**Iron-depleted versus iron-replete growth of wild-type Bordetella pertussis (1 to 224 of 449)**

Wild-type B. pertussis Tohama I was grown in Steiner-Scholte medium either with iron sulfate or without added iron, and harvested at late exponential phase. Under iron scarcity, bacteria typically switch on siderophore synthesis and uptake systems and cut back on iron-containing proteins. B. pertussis makes the siderophore alcaligin and can also take up heme.

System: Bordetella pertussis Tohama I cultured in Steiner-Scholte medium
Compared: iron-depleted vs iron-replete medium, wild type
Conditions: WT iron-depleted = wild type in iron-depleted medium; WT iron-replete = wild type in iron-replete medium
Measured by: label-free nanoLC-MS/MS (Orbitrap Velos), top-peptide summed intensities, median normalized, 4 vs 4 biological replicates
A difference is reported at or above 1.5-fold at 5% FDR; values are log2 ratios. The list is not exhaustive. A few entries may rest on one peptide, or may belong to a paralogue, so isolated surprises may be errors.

Of 1079 proteins compared, 214 were higher and 235 lower in “WT iron-depleted” than in “WT iron-replete”.

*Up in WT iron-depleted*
PNPLA domain-containing protein (BP2073) [Q7VWW4]: +7.9, 4/4 agree, q=2e-05
Probable transcriptional regulator (BP0727) [Q7VZY9]: +4.6, 4/4 agree, q=0.002
Phenylalanine--tRNA ligase alpha subunit (pheS) [Q7VVR4]: +4.0, 4/4 agree, q=8e-07
Exported protein (BP1561) [Q7VY05]: +3.8, 4/4 agree, q=8e-07
Iron binding protein (BP1605) [Q7VXW9]: +3.7, 4/4 agree, q=0.0002
Fumarate hydratase class II (fumC) [Q7W0A2]: +3.5, 4/4 agree, q=7e-06
Chromate reductase (BP1563) [Q7VY03]: +3.5, 4/4 agree, q=0.0002
Outer protein D (bopD) [Q79GQ3]: +3.5, 4/4 agree, q=0.003
TetR-family transcriptional regulator (BP0617) [Q7VS35]: +3.2, 4/4 agree, q=0.0003
Phospholipase (BP2225) [Q7VWJ3]: +3.2, 4/4 agree, q=0.04
Lipoprotein releasing system transmembrane protein (lolC) [Q7VZ32]: +3.2, 4/4 agree, q=0.005
Lipopolysaccharide assembly protein B (lapB) [Q7VZF7]: +3.2, 4/4 agree, q=2e-05
UPF0246 protein BP2452 (BP2452) [Q7VW21]: +3.0, 4/4 agree, q=7e-06
YicC family protein (BP1587) [Q7VXY4]: +2.8, 4/4 agree, q=2e-05
Uncharacterized protein (BP2233) [Q7VWI6]: +2.7, 4/4 agree, q=0.003
3-oxoadipate CoA-transferase subunit B (catJ) [Q7W0C3]: +2.6, 4/4 agree, q=5e-05
PKHD-type hydroxylase BP3529 (BP3529) [P0A3X2]: +2.6, 4/4 agree, q=1e-05
L-lactate dehydrogenase (lldD) [Q7VSE6]: +2.5, 4/4 agree, q=0.0001
Ribosomal RNA small subunit methyltransferase A (rsmA) [Q7VU11]: +2.5, 4/4 agree, q=0.002
Glycerol-3-phosphate dehydrogenase (BP2644) [Q7VVL1]: +2.5, 4/4 agree, q=0.003
UbiE/COQ5 methyltransferase family protein (BP3838) [Q7VST5]: +2.4, 4/4 agree, q=3e-05
ATP phosphoribosyltransferase regulatory subunit (hisZ) [Q7VWM0]: +2.3, 4/4 agree, q=4e-05
Thiol:disulfide interchange protein DsbA (dsbA) [Q7W0K2]: +2.1, 4/4 agree, q=0.0005
Molybdenum cofactor sulfurase middle domain-containing protein (BP3468) [Q7VTP7]: +2.1, 4/4 agree, q=0.002
Phosphate-binding protein PstS (pstS) [Q7VZ63]: +2.0, 4/4 agree, q=0.0009
Muramoyltetrapeptide carboxypeptidase (ldcA) [Q7VXP6]: +2.0, 4/4 agree, q=3e-05
Phosphoribosylformylglycinamidine synthase (purL) [Q7VVJ1]: +2.0, 4/4 agree, q=0.002
Isoprenyl transferase (uppS) [Q7VYC6]: +2.0, 4/4 agree, q=0.0005
Anthranilate phosphoribosyltransferase (trpD) [Q7VU66]: +1.9, 4/4 agree, q=8e-05
Uncharacterized protein (BP0506) [Q7VSC7]: +1.8, 4/4 agree, q=0.05
Probable extracellular solute-binding protein (BP0363) [Q7VSP0]: +1.8, 4/4 agree, q=0.04
Phosphoribosylaminoimidazole-succinocarboxamide synthase (purC) [Q7VY42]: +1.8, 4/4 agree, q=9e-05
Phosphate acetyl/butaryl transferase (BP1004) [Q7VZB5]: +1.7, 4/4 agree, q=0.0008
UDP-3-O-acylglucosamine N-acyltransferase (lpxD) [Q7VYC0]: +1.7, 4/4 agree, q=2e-05
Glyoxalase-like domain-containing protein (BP3013) [Q7VUR3]: +1.7, 4/4 agree, q=3e-05
GMP synthase [glutamine-hydrolyzing] (guaA) [Q7VVM4]: +1.7, 4/4 agree, q=0.0002
Probable transcriptional regulator (BP0220) [Q7W0C5]: +1.7, 4/4 agree, q=0.02
Transcriptional regulator (BP0924) [Q7VZI3]: +1.7, 4/4 agree, q=0.0007
Membrane protein (BP3003) [Q7VUS2]: +1.6, 4/4 agree, q=0.03
3-demethoxyubiquinol 3-hydroxylase (coq7) [Q7VUE5]: +1.6, 4/4 agree, q=0.005
Dermonecrotic toxin (dnt) [Q7VTS2]: +1.6, 4/4 agree, q=0.04
Sulfatase (BP3136) [Q7VUG0]: +1.6, 4/4 agree, q=0.02
Probable short-chain dehydrogenase (BP1163) [Q7VYY7]: +1.5, 4/4 agree, q=3e-05
SMC-Scp complex subunit ScpB (BP1243) [Q7VYR6]: +1.5, 4/4 agree, q=0.0004
ABC transporter, ATP-binding protein (BP1986) [Q7VX36]: +1.5, 4/4 agree, q=0.01
DNA repair protein RecN (BP2506) [Q7VVX5]: +1.5, 4/4 agree, q=0.04
Ribonucleoside-diphosphate reductase (nrdA) [Q7VUU1]: +1.5, 4/4 agree, q=0.0009
Pertussis toxin subunit 2 (ptxB) [P04978]: +1.4, 4/4 agree, q=0.05
GTPase Der (der) [Q7VWL4]: +1.4, 4/4 agree, q=6e-05
GTPase Obg (obg) [Q7VZX6]: +1.4, 4/4 agree, q=0.0008
Two component response regulator (ompR) [Q7VU98]: +1.4, 4/4 agree, q=0.007
Cell shape-determining protein MreC (mreC) [Q7VSM9]: +1.4, 4/4 agree, q=0.03
Phosphate-specific transport system accessory protein PhoU homolog (BP2338) [Q7VWC2]: +1.4, 4/4 agree, q=0.0002
Lipoprotein (BP2072) [Q7VWW5]: +1.3, 4/4 agree, q=3e-05
Glutathione-binding protein GsiB (BP2396) [Q7VW70]: +1.3, 4/4 agree, q=0.03
Pyridoxal phosphate homeostasis protein (BP1320) [Q7VYK5]: +1.3, 4/4 agree, q=0.0003

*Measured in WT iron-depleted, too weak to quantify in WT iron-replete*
Alcaligin biosynthesis protein (alcC) [Q7VW17]: 4/4 replicates
Outer membrane heme receptor (bhuR) [Q7VSQ4]: 4/4 replicates
Exported protein (BP1152) [Q7VYZ7]: 4/4 replicates
Hemin transport protein (bhuS) [Q7VSQ5]: 4/4 replicates
Alcaligin biosynthesis enzyme (alcA) [P65199]: 4/4 replicates
Ferric siderophore receptor (brfB) [Q7VX10]: 4/4 replicates
Alcaligin biosynthesis protein (alcB) [Q7VW18]: 4/4 replicates
Ferrisiderophore receptor (bfrI) [Q7VX53]: 4/4 replicates
Exported protein (BP1211) [Q7VYU6]: 4/4 replicates
Polysaccharide biosynthesis protein (wbpO) [Q7VUE7]: 4/4 replicates
Biopolymer transport protein ExbB (exbB) [Q79GE5]: 4/4 replicates
biotin--[biotin carboxyl-carrier protein] ligase (birA) [Q79H42]: 4/4 replicates
Hemin binding protein (bhuT) [Q7VSQ6]: 4/4 replicates
Superoxide dismutase [Mn] (sodA) [P53642]: 4/4 replicates
Outer-membrane lipoprotein carrier protein (lolA) [Q7VW06]: 4/4 replicates
Hemin import ATP-binding protein HmuV (hmuV) [Q7W025]: 4/4 replicates
Exported protein (BP1760) [Q7VXJ8]: 4/4 replicates
DUF3120 domain-containing protein (BP0500) [Q7VSD3]: 4/4 replicates
Lipoprotein (BP0793) [Q7VZU2]: 4/4 replicates
DNA-directed RNA polymerase subunit omega (rpoZ) [Q7VXZ4]: 4/4 replicates
ATP-dependent RNA helicase RhlE (rhlE) [Q7W0G5]: 4/4 replicates
Iron-sulfur protein (alcE) [Q7VW15]: 4/4 replicates
Small ribosomal subunit protein uS13 (rpsM) [Q7VTA8]: 4/4 replicates
Uncharacterized protein (BP3048) [Q7VUN3]: 4/4 replicates
Periplasmic substrate-binding protein (BP2055) [Q7VWX9]: 4/4 replicates
Integral membrane protein (BP2424) [Q7VW45]: 4/4 replicates
Coenzyme Q-binding protein COQ10 START domain-containing protein (BP1443) [Q7VYA7]: 4/4 replicates
Ferric alcaligin siderophore receptor (fauA) [Q79GM9]: 4/4 replicates
Biopolymer transport protein ExbD/TolR (exbD) [Q79GE4]: 4/4 replicates
DNA primase (dnaG) [Q7VWM4]: 4/4 replicates
Exported protein (BP2147) [Q7VWQ4]: 4/4 replicates
UPF0250 protein BP0104 (BP0104) [Q7W0L0]: 4/4 replicates
Large-conductance mechanosensitive channel (mscL) [Q7W079]: 4/4 replicates
DUF1330 domain-containing protein (BP2387) [Q7VW78]: 4/4 replicates
Aldo/keto reductase (BP1036) [Q7VZ90]: 4/4 replicates
Lipoate--protein ligase (BP1298) [Q7VYM0]: 4/4 replicates
Aldehyde dehydrogenase (BP0207) [Q7W0D6]: 4/4 replicates
Trk system potassium uptake protein TrkA (trkA) [Q7VS70]: 4/4 replicates
Lipoprotein (BP0876) [Q7VZM2]: 4/4 replicates
Aminomethyltransferase (gcvT) [Q7W0E5]: 4/4 replicates
CENP-V/GFA domain-containing protein (BP1512) [Q7VY51]: 4/4 replicates
Exported protein (BP1016) [Q7VZA6]: 4/4 replicates
Lipoprotein (BP0177) [Q7W0G0]: 4/4 replicates
Exported protein (BP3732) [Q7VT25]: 4/4 replicates
Glycerol-3-phosphate dehydrogenase [NAD(P)+] (gpsA) [Q7VS47]: 4/4 replicates
DNA repair protein RadA (radA) [Q7VYT2]: 4/4 replicates
Molybdopterin synthase sulfur carrier subunit (moaD) [Q7VVF9]: 4/4 replicates
Protein TonB (tonB) [Q79GE6]: 4/4 replicates
Ubiquinone biosynthesis O-methyltransferase (ubiG) [Q7VZG7]: 4/4 replicates
DUF3460 family protein (BP3823) [Q7VSU9]: 4/4 replicates
NADPH-dependent 7-cyano-7-deazaguanine reductase (queF) [Q7VWV5]: 4/4 replicates
Anti-sigma factor antagonist (BP2226) [Q7VWJ2]: 4/4 replicates
Exported protein (BP0988) [Q7VZD0]: 4/4 replicates
Peptidoglycan D,D-transpeptidase FtsI (ftsI) [Q7VUP8]: 4/4 replicates
Pyridoxine 5'-phosphate synthase (pdxJ) [Q7VWW0]: 4/4 replicates
Acetolactate synthase large subunit (ilvB) [Q7VZU8]: 4/4 replicates

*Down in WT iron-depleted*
Probable acyl-CoA dehydrogenase (BP0634) [Q7VS22]: -5.5, 4/4 agree, q=0.0009
Oxygenase (BP3131) [Q7VUG5]: -5.4, 3/3 agree, q=0.0005
Probable enoyl-CoA hydratase (BP0635) [Q7VS21]: -5.2, 4/4 agree, q=0.02
Probable zinc-binding dehydrogenase (BP0659) [Q7VS00]: -5.0, 4/4 agree, q=6e-05
Iron-sulfur cluster carrier protein (BP1467) [Q7VY87]: -5.0, 4/4 agree, q=4e-05
Probable ornithine cyclodeaminase (BP0354) [Q7VSP8]: -4.7, 4/4 agree, q=0.0001
Glutaredoxin (BP1728) [Q7VXM3]: -4.2, 4/4 agree, q=7e-06
23S rRNA (uracil(1939)-C(5))-methyltransferase RlmD (rlmD) [Q7VXM6]: -3.8, 4/4 agree, q=0.02
Cytochrome b (petB) [Q7W081]: -3.6, 4/4 agree, q=0.002
Exported protein (BP1358) [Q7VYI0]: -3.5, 4/4 agree, q=0.007
Amino acid-binding periplasmic protein (BP1532) [Q7VY31]: -3.5, 4/4 agree, q=0.0008
Anthranilate synthase component 1 (trpE) [Q7VU64]: -3.4, 4/4 agree, q=7e-06
N5-carboxyaminoimidazole ribonucleotide synthase (purK) [Q7VY36]: -3.3, 4/4 agree, q=5e-05
Polyphosphate kinase (ppk) [Q7VZ62]: -3.3, 4/4 agree, q=2e-05
Thioredoxin 2 (trxC) [Q7VXN6]: -3.1, 4/4 agree, q=1e-05
Aconitate hydratase (acnA) [Q7VX12]: -2.9, 4/4 agree, q=7e-06
3-isopropylmalate dehydratase small subunit 2 (leuD2) [Q7VY74]: -2.8, 4/4 agree, q=0.001
C'cytochrome (BP2889) [Q7VV21]: -2.7, 4/4 agree, q=0.0002
Exported protein (BP0732) [Q7VZY6]: -2.6, 4/4 agree, q=0.03
Glutamate synthase [NADPH] small chain (BP3754) [Q7VT03]: -2.6, 4/4 agree, q=0.02
3-methylmercaptopropionyl-CoA dehydrogenase (BP0964) [Q7VZE8]: -2.6, 4/4 agree, q=0.001
Catalase (katA) [P0A323]: -2.5, 4/4 agree, q=3e-05
Exported protein (BP3568) [Q7VTH2]: -2.5, 4/4 agree, q=0.0003
Formyl-CoA transferase (BP1305) [Q7VYL4]: -2.4, 4/4 agree, q=0.001
peptidoglycan lytic exotransglycosylase (BP3268) [Q7VU60]: -2.4, 4/4 agree, q=5e-05
Pyruvate dehydrogenase E1 component, alpha subunit (pdhA) [Q7VS25]: -2.3, 4/4 agree, q=0.001
3-isopropylmalate dehydratase large subunit (leuC) [Q7VY75]: -2.3, 4/4 agree, q=0.002
Dihydroorotate dehydrogenase (quinone) (pyrD) [Q7VTR9]: -2.3, 4/4 agree, q=0.0001
Methionine synthase (metH) [Q7VTE8]: -2.2, 4/4 agree, q=0.006
L-serine dehydratase (sdaA) [Q7VYQ2]: -2.2, 4/4 agree, q=0.009
Acetolactate synthase large subunit (ilvG) [Q7VY25]: -2.2, 4/4 agree, q=3e-05
5-oxoprolinase (oplaH) [Q7VXA8]: -2.1, 4/4 agree, q=8e-05
4,5-dihydroxyphthalate decarboxylase (BP0683) [Q7W018]: -2.1, 4/4 agree, q=5e-05
Short-chain dehydrogenase (BP2841) [Q7VV55]: -2.1, 4/4 agree, q=9e-06
7-methyl-GTP pyrophosphatase (BP2447) [Q7VW25]: -2.1, 4/4 agree, q=7e-06
UDP-N-acetylmuramate--L-alanine ligase (murC) [Q7VUQ4]: -2.0, 4/4 agree, q=0.001
Amidase (BP1874) [Q7VXB6]: -2.0, 4/4 agree, q=0.0003
Cytochrome C1 (petC) [Q7W082]: -2.0, 4/4 agree, q=0.003
Alanine racemase (dadX) [Q7VYT6]: -2.0, 4/4 agree, q=0.0006
Probable enoyl-CoA hydratase/isomerase (BP0627) [Q7VS27]: -2.0, 4/4 agree, q=0.0004
Threonine--tRNA ligase (thrS) [Q7VY64]: -2.0, 4/4 agree, q=2e-05
Dihydroxy-acid dehydratase 1 (ilvD1) [Q7W069]: -2.0, 4/4 agree, q=2e-05
Hydrolase (BP2810) [Q7VV76]: -1.9, 4/4 agree, q=0.0002
Amino-acid acetyltransferase (argA) [Q7VWC5]: -1.9, 4/4 agree, q=0.0002
fumarylacetoacetase (fahA) [Q7VUG1]: -1.9, 4/4 agree, q=0.003
Bifunctional hemolysin/adenylate cyclase (cya) [P0DKX7]: -1.9, 4/4 agree, q=0.03
Amino acid ABC transporter permease protein (BP3830) [Q7VSU2]: -1.8, 4/4 agree, q=0.04
Superoxide dismutase [Fe] (sodB) [P37369]: -1.8, 4/4 agree, q=0.0004
Chaperone protein DnaJ (dnaJ) [Q7VVY3]: -1.8, 4/4 agree, q=8e-05
Mandelate racemase (BP1359) [Q7VYH9]: -1.8, 4/4 agree, q=0.03
Pantothenate synthetase (panC) [Q7VSV1]: -1.8, 4/4 agree, q=0.0004
Methionine--tRNA ligase (metG) [Q7W0F7]: -1.7, 4/4 agree, q=3e-05
3-hydroxyisobutyrate dehydrogenase (mmsB) [Q7VYA3]: -1.7, 4/4 agree, q=0.003
glutaryl-CoA dehydrogenase (ETF) (gcdH) [Q7VY26]: -1.6, 4/4 agree, q=0.001
Coenzyme A biosynthesis bifunctional protein CoaBC (dfp) [Q7VXK5]: -1.6, 4/4 agree, q=0.009
DNA gyrase subunit A (gyrA) [Q7VZG5]: -1.6, 4/4 agree, q=7e-05

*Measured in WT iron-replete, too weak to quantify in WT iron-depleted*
Ubiquinol-cytochrome c reductase iron-sulfur subunit (petA) [Q7W080]: 4/4 replicates
Small ribosomal subunit protein uS10 (rpsJ) [Q7VTD4]: 4/4 replicates
Small ribosomal subunit protein bS18 (rpsR) [Q7VV91]: 4/4 replicates
Exported protein (BP1727) [Q7VXM4]: 4/4 replicates
DM2 domain-containing protein (BP3037) [Q7VUP1]: 4/4 replicates
Membrane transport protein (BP2701) [Q7VVG7]: 4/4 replicates
Exported protein (BP1838) [Q7VXD9]: 4/4 replicates
Exported protein (BP0641) [Q7VS15]: 4/4 replicates
Exported protein (BP1175) [Q7VYX6]: 4/4 replicates
Electron transfer flavoprotein-ubiquinone oxidoreductase (BP2403) [Q7VW64]: 4/4 replicates
Glycerol-3-phosphate acyltransferase (plsY) [Q7VXN3]: 4/4 replicates
Nitrogen regulatory protein (glnB) [Q7VVG9]: 4/4 replicates
Imidazole glycerol phosphate synthase subunit HisF (hisF) [Q7VSY6]: 4/4 replicates
Respiratory-chain NADH dehydrogenase I, 24 kDa subunit (nuoE) [Q7VZQ1]: 4/4 replicates
Cytochrome C (BP3650) [Q7VTA0]: 4/4 replicates
Glutathione S-transferase (gst) [Q7VXS4]: 4/4 replicates
GTPase Era (era) [Q7VW40]: 4/4 replicates
Cytochrome (BP2491) [Q7VVY9]: 4/4 replicates
UPF0434 protein BP2767 (BP2767) [Q7VVB1]: 4/4 replicates
NADH-quinone oxidoreductase subunit J (nuoJ) [Q7VZP6]: 4/4 replicates
Ribosomal silencing factor RsfS (rsfS) [Q7VWE5]: 4/4 replicates
UvrABC system protein A (uvrA) [Q7VT90]: 4/4 replicates
Probable enoyl-CoA hydratase (paaG) [Q7VVI5]: 4/4 replicates
Phenylacetate-coenzyme A ligase (paaK) [Q7VVI7]: 4/4 replicates
Glutaredoxin (grxC) [Q7VS45]: 4/4 replicates
Transferase (BP2378) [Q7VW87]: 4/4 replicates
Barstar (barnase inhibitor) domain-containing protein (BP1066) [Q7VZ67]: 4/4 replicates
NADH-quinone oxidoreductase subunit B (nuoB) [Q7VZQ4]: 4/4 replicates
NADH-quinone oxidoreductase subunit N (nuoN) [Q7VZP2]: 4/4 replicates
Cytochrome D ubiquinol oxidase subunit I (cydA) [Q7W094]: 4/4 replicates
Uncharacterized protein (BP3302) [Q7VU33]: 4/4 replicates
Cysteine dioxygenase (BP3320) [Q7VU20]: 4/4 replicates
Bifunctional protein FolD 1 (folD1) [Q7VZC8]: 4/4 replicates
Prephenate dehydrogenase (tyrA) [Q7VZG2]: 4/4 replicates
Low molecular weight protein-tyrosine-phosphatase (ptpA) [Q7VXH3]: 4/4 replicates
Lipopolysaccharide export system ATP-binding protein LptB (BP0697) [Q7W011]: 4/4 replicates
Binding-protein-dependent transport protein (BP3322) [Q7VU18]: 4/4 replicates
DUF3306 domain-containing protein (BP1469) [Q7VY85]: 4/4 replicates
SPOR domain-containing protein (BP1413) [Q7VYD6]: 4/4 replicates
Dodecin domain-containing protein (BP1565) [Q7VY02]: 4/4 replicates
ATP synthase subunit a (atpB) [Q7VU50]: 4/4 replicates
Membrane protein (BP3651) [Q7VT99]: 4/4 replicates
Alpha/beta hydrolase (BP0101B) [Q7W0L3]: 4/4 replicates
Outer membrane protein (BP3755) [Q7VT02]: 4/4 replicates
Ferredoxin (BP3582) [Q7VTF8]: 4/4 replicates
Probable D-aminopeptidase (BP2393) [Q7VW73]: 4/4 replicates
L-2,4-diaminobutyric acid acetyltransferase (ectA) [Q7VWK0]: 4/4 replicates
Ferredoxin (BP2173) [Q7VWN4]: 4/4 replicates
High-affinity branched-chain amino acid transport, ATP-binding protein (livF) [Q7VYP2]: 4/4 replicates
Probable iron-sulfur binding oxidase (BP0141) [Q7W0I3]: 4/4 replicates
Signal recognition particle receptor FtsY (ftsY) [Q7VTP2]: 4/4 replicates
RNA pyrophosphohydrolase (rppH) [Q7VTZ7]: 4/4 replicates
Sodium:alanine symporter (BP2306) [Q7VWF1]: 4/4 replicates
High-affinity choline transport protein (betT) [Q7VZR1]: 4/4 replicates
Pyridine nucleotide-disulfide oxidoreductase (BP1729) [Q7VXM2]: 4/4 replicates
DUF937 domain-containing protein (BP1747) [Q7VXK8]: 4/4 replicates

The alcaligin biosynthesis enzymes AlcA, AlcB and AlcC, the heme receptor BhuR, the hemin transport proteins BhuS and BhuT, the ferric siderophore receptors and ExbB were detected only under iron depletion. Several iron-containing proteins fall, including catalase, aconitase A, cytochrome b and an iron-sulfur cluster carrier. The Rieske iron-sulfur subunit PetA was not detected under iron depletion, which fits an iron-sparing response.